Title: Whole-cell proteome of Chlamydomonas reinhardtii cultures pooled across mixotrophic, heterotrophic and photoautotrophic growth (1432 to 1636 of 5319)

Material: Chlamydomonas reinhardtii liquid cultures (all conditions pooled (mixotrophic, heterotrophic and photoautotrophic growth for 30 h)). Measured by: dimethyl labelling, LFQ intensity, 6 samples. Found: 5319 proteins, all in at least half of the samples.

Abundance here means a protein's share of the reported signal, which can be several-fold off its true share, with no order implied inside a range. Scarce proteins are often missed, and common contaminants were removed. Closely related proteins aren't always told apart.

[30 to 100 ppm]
- chlL, Light-independent protochlorophyllide reductase iron-sulfur ATP-binding protein
- CHLRE_01g011100v5, Terpene cyclase/mutase family member
- CHLRE_01g012350v5, Uncharacterized protein
- CHLRE_01g014000v5, Uncharacterized protein
- CHLRE_01g020950v5, Ribosome biogenesis regulatory protein
- CHLRE_01g028200v5, RNA helicase
- CHLRE_01g028500v5, Uncharacterized protein
- CHLRE_01g030550v5, UBA domain-containing protein
- CHLRE_01g032000v5, Vacuolar protein 8
- CHLRE_01g036850v5, Proline dehydrogenase
- CHLRE_01g045600v5, non-specific serine/threonine protein kinase
- CHLRE_01g047700v5, peptidylprolyl isomerase
- CHLRE_01g047800v5, Uncharacterized protein
- CHLRE_01g058886v5, Uncharacterized protein
- CHLRE_01g062172v5, Histone H2B
- CHLRE_02g074950v5, PhoD-like phosphatase domain-containing protein
- CHLRE_02g075900v5, Uncharacterized protein
- CHLRE_02g094300v5, Electron transfer flavoprotein-ubiquinone oxidoreductase
- CHLRE_02g095126v5, 4-alpha-glucanotransferase
- CHLRE_02g103100v5, Ketoreductase domain-containing protein
- CHLRE_02g142351v5, Thioredoxin domain-containing protein
- CHLRE_02g143307v5, Clp ATPase C-terminal domain-containing protein
- CHLRE_02g145050v5, GHMP kinase N-terminal domain-containing protein
- CHLRE_02g146250v5, cysteine desulfurase
- CHLRE_03g150700v5, MYND-type domain-containing protein
- CHLRE_03g151150v5, Uncharacterized protein
- CHLRE_03g168700v5, Phosphoglycolate phosphatase
- CHLRE_03g169950v5, JmjC domain-containing protein
- CHLRE_03g182800v5, alanine--glyoxylate transaminase
- CHLRE_03g183100v5, Uncharacterized protein
- CHLRE_03g183400v5, Uncharacterized protein
- CHLRE_03g184250v5, EF-hand domain-containing protein
- CHLRE_03g185600v5, Lipoyl-binding domain-containing protein
- CHLRE_03g191900v5, Ubiquitin-like domain-containing protein
- CHLRE_03g193950v5, Ferredoxin-thioredoxin reductase catalytic chain, chloroplastic
- CHLRE_03g202400v5, Mitochondrial carrier protein
- CHLRE_03g206550v5, Uncharacterized protein
- CHLRE_03g213313v5, Uncharacterized protein
- CHLRE_04g215150v5, Starch synthase, chloroplastic/amyloplastic
- CHLRE_04g217934v5, Uncharacterized protein
- CHLRE_04g217935v5, TOG domain-containing protein
- CHLRE_04g221400v5, Uncharacterized protein
- CHLRE_04g225750v5, IMP-specific 5'-nucleotidase 1
- CHLRE_04g225900v5, Uncharacterized protein
- CHLRE_05g234700v5, Pyruvate kinase
- CHLRE_05g237700v5, Nucleolar protein 10
- CHLRE_05g242400v5, Uncharacterized protein
- CHLRE_05g244250v5, Dynein axonemal heavy chain 7
- CHLRE_05g244950v5, Uncharacterized protein
- CHLRE_05g246900v5, Sulfocyanin-like C-terminal domain-containing protein
- CHLRE_05g247851v5, Granulins domain-containing protein
- CHLRE_06g249750v5, Uncharacterized protein
- CHLRE_06g251000v5, Uncharacterized protein
- CHLRE_06g251650v5, SPX domain-containing protein
- CHLRE_06g259100v5, Uncharacterized protein
- CHLRE_06g259450v5, Uncharacterized protein
- CHLRE_06g261750v5, Uncharacterized protein
- CHLRE_06g267100v5, Signal recognition particle subunit SRP68
- CHLRE_06g275050v5, folate gamma-glutamyl hydrolase
- CHLRE_06g278215v5, 3-hydroxyisobutyryl-CoA hydrolase
- CHLRE_06g278249v5, Aminotransferase class I/classII large domain-containing protein
- CHLRE_06g279000v5, Proteasome subunit beta
- CHLRE_06g279750v5, Methionine aminopeptidase
- CHLRE_06g280650v5, Uncharacterized protein
- CHLRE_06g284700v5, alanine transaminase
- CHLRE_06g287250v5, Conserved oligomeric Golgi complex subunit 4
- CHLRE_06g289850v5, 1,4-alpha-glucan branching enzyme
- CHLRE_06g297750v5, Splicing factor 3a, subunit 3
- CHLRE_06g298100v5, Uncharacterized protein
- CHLRE_06g299000v5, Uncharacterized protein
- CHLRE_06g304300v5, Proteasome endopeptidase complex
- CHLRE_06g304800v5, Epidermal growth factor receptor substrate 15
- CHLRE_06g308900v5, Bacterial surface antigen (D15) domain-containing protein
- CHLRE_06g311850v5, Haloacid dehalogenase-like hydrolase
- CHLRE_07g318450v5, Protein transport protein Sec61 subunit beta
- CHLRE_07g323600v5, DUF3119 family protein
- CHLRE_07g324000v5, Uncharacterized protein
- CHLRE_07g325762v5, ATPase AAA-type core domain-containing protein
- CHLRE_07g326450v5, PX domain-containing protein
- CHLRE_07g326600v5, protein disulfide-isomerase
- CHLRE_07g330300v5, RRM domain-containing protein
- CHLRE_07g334900v5, Methyl-accepting transducer domain-containing protein
- CHLRE_07g335300v5, 3-oxoacyl-[acyl-carrier-protein] synthase
- CHLRE_07g340450v5, Fibrocystin-L
- CHLRE_07g342250v5, Prefoldin subunit 2
- CHLRE_07g349100v5, RNA helicase
- CHLRE_07g353550v5, SUI1 domain-containing protein
- CHLRE_08g358950v5, MICOS complex subunit MIC60
- CHLRE_08g364300v5, VWFA domain-containing protein
- CHLRE_08g368900v5, Alanine--tRNA ligase
- CHLRE_08g375200v5, EF-hand domain-containing protein
- CHLRE_08g375550v5, Methyltransferase type 11 domain-containing protein
- CHLRE_08g375900v5, Eukaryotic translation initiation factor 2A
- CHLRE_08g378000v5, DFDF domain-containing protein
- CHLRE_08g378050v5, Mitochondrial NADH:ubiquinone oxidoreductase 16 kDa subunit
- CHLRE_08g379200v5, Uncharacterized protein
- CHLRE_08g381450v5, Uncharacterized protein
- CHLRE_08g381702v5, Succinate-semialdehyde dehydrogenase, mitochondrial
- CHLRE_08g385200v5, Small nuclear ribonucleoprotein E
- CHLRE_09g386743v5, Uncharacterized protein
- CHLRE_09g389912v5, Phospholipase A-2-activating protein
- CHLRE_09g391652v5, Nucleolar complex protein 2
- CHLRE_09g392430v5, Uncharacterized protein
- CHLRE_09g393350v5, Uncharacterized protein
- CHLRE_09g394473v5, CBM20 domain-containing protein
- CHLRE_09g395250v5, Cilia- and flagella-associated protein 36
- CHLRE_09g396500v5, Sucrose phosphatase-like domain-containing protein
- CHLRE_09g402950v5, Armadillo-like repeats domain-containing protein
- CHLRE_10g418450v5, Uncharacterized protein
- CHLRE_10g418950v5, Kinesin motor domain-containing protein
- CHLRE_10g419050v5, Uncharacterized protein
- CHLRE_10g428050v5, Uncharacterized protein
- CHLRE_10g444550v5, Peptidase S49 domain-containing protein
- CHLRE_10g451400v5, Molybdopterin biosynthesis protein CNX1
- CHLRE_10g458350v5, Chitinase
- CHLRE_10g459500v5, Nucleolar GTP-binding protein 1
- CHLRE_11g467550v5, Dihydroorotase, mitochondrial
- CHLRE_11g467612v5, Arsenite methyltransferase
- CHLRE_11g467682v5, Serine hydrolase domain-containing protein
- CHLRE_11g467773v5, Uncharacterized protein
- CHLRE_11g469150v5, Uncharacterized protein
- CHLRE_11g479750v5, signal-recognition-particle GTPase
- CHLRE_12g486100v5, ATP-dependent Clp protease proteolytic subunit
- CHLRE_12g491500v5, NEDD8-activating enzyme E1 catalytic subunit
- CHLRE_12g492750v5, CBM20 domain-containing protein
- CHLRE_12g494800v5, Uncharacterized protein
- CHLRE_12g495250v5, Uncharacterized protein
- CHLRE_12g496700v5, Uncharacterized protein
- CHLRE_12g496750v5, NADH:ubiquinone oxidoreductase subunit 8
- CHLRE_12g501050v5, Aldehyde dehydrogenase domain-containing protein
- CHLRE_12g502750v5, Prefoldin subunit 6
- CHLRE_12g506000v5, Uncharacterized protein
- CHLRE_12g513500v5, Uncharacterized protein
- CHLRE_12g513750v5, Glutaredoxin domain-containing protein
- CHLRE_12g518650v5, 3-beta hydroxysteroid dehydrogenase/isomerase domain-containing protein
- CHLRE_12g519450v5, Glycolipid transfer protein domain-containing protein
- CHLRE_12g519900v5, Mur ligase central domain-containing protein
- CHLRE_12g519950v5, adenylate kinase
- CHLRE_12g520450v5, ShKT domain-containing protein
- CHLRE_12g523200v5, Histone-binding protein RBBP4-like N-terminal domain-containing protein
- CHLRE_12g527450v5, EF-hand domain-containing protein
- CHLRE_12g529600v5, DNA-directed RNA polymerase subunit
- CHLRE_12g533050v5, CP-type G domain-containing protein
- CHLRE_12g533351v5, Uncharacterized protein
- CHLRE_12g534250v5, Plastid lipid-associated protein/fibrillin conserved domain-containing protein
- CHLRE_12g534600v5, Uncharacterized protein
- CHLRE_12g540200v5, RNA helicase
- CHLRE_12g542850v5, Acireductone dioxygenase
- CHLRE_12g548000v5, BP28 C-terminal domain-containing protein
- CHLRE_12g549852v5, Uncharacterized protein
- CHLRE_12g553678v5, Uncharacterized protein
- CHLRE_12g558450v5, spermidine synthase
- CHLRE_13g562750v5, Uncharacterized protein
- CHLRE_13g576400v5, Uncharacterized protein
- CHLRE_13g578150v5, 4-hydroxy-4-methyl-2-oxoglutarate aldolase
- CHLRE_13g579950v5, ER membrane protein complex subunit 2
- CHLRE_13g603850v5, Uncharacterized protein
- CHLRE_13g607450v5, Dihydroxyacetone kinase
- CHLRE_13g608000v5, NAD(P)-binding domain-containing protein
- CHLRE_14g617400v5, SHSP domain-containing protein
- CHLRE_14g623000v5, Uncharacterized protein
- CHLRE_14g625450v5, MPBQ/MBSQ family SAM-binding methyltransferase profile domain-containing protein
- CHLRE_14g625750v5, Uncharacterized protein
- CHLRE_14g629500v5, Coiled-coil domain-containing protein
- CHLRE_15g638954v5, RAP domain-containing protein
- CHLRE_16g661350v5, Rubisco LSMT substrate-binding domain-containing protein
- CHLRE_16g661900v5, ATP-dependent RNA helicase
- CHLRE_16g662702v5, RRM domain-containing protein
- CHLRE_16g665400v5, Small nuclear ribonucleoprotein Sm D1
- CHLRE_16g668150v5, Flagellar associated protein
- CHLRE_16g668200v5, PHD finger protein ING
- CHLRE_16g668600v5, PDZ domain-containing protein
- CHLRE_16g672300v5, HMG box domain-containing protein
- CHLRE_16g672385v5, histidinol-phosphate transaminase
- CHLRE_16g673550v5, Methylthioribose-1-phosphate isomerase
- CHLRE_16g674250v5, RRM domain-containing protein
- CHLRE_16g674800v5, Plastid lipid-associated protein/fibrillin conserved domain-containing protein
- CHLRE_16g674950v5, Amine oxidase domain-containing protein
- CHLRE_16g674964v5, Pirin-like protein
- CHLRE_16g677950v5, Enoyl reductase (ER) domain-containing protein
- CHLRE_16g679600v5, U2A'/phosphoprotein 32 family A C-terminal domain-containing protein
- CHLRE_16g682800v5, Uncharacterized protein
- CHLRE_16g693500v5, Hydroxyproline-rich cell wall protein
- CHLRE_16g693600v5, Hydroxyproline-rich cell wall protein
- CHLRE_17g698450v5, Uncharacterized protein
- CHLRE_17g704850v5, adenine phosphoribosyltransferase
- CHLRE_17g709850v5, Probable acetate kinase
- CHLRE_17g722150v5, 3-ketoacyl-CoA synthase
- CHLRE_17g726050v5, Ubiquitin carboxyl-terminal hydrolase
- CHLRE_17g727300v5, NADH:flavin oxidoreductase/NADH oxidase N-terminal domain-containing protein
- CHLRE_17g728100v5, Peptidase M20 dimerisation domain-containing protein
- CHLRE_17g738000v5, Uncharacterized protein
- COX1, Cytochrome c oxidase subunit 1
- Cre06.g309000.t1.2
- Cre09.g388800.t1.2
- Cre10.g430150.t1.2
- Cre10.g439400.t1.1
- IFT27, Intraflagellar transport protein 27
- Q39618, SF-assemblin
- rpl20, Large ribosomal subunit protein bL20c
- rpoB2, DNA-directed RNA polymerase subunit beta C-terminal section
- rpoC1A, DNA-directed RNA polymerase subunit beta' N-terminal section
- rpoC1B, DNA-directed RNA polymerase subunit beta' C-terminal section
- RSP1, Flagellar radial spoke protein 1
- STT7, Serine/threonine-protein kinase stt7, chloroplastic